# pnp6 – Purine nucleoside phosphorylase, Danio rerio

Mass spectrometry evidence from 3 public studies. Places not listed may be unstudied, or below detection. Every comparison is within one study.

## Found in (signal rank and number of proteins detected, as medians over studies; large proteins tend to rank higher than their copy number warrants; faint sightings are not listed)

medulla oblongata: no. 360 of 580 (1 study)
telencephalon: no. 470 of 700 (1 study)
endothelial cells: no. 1200 of 2000 (1 study)
eye: no. 1700 of 2700 (1 study)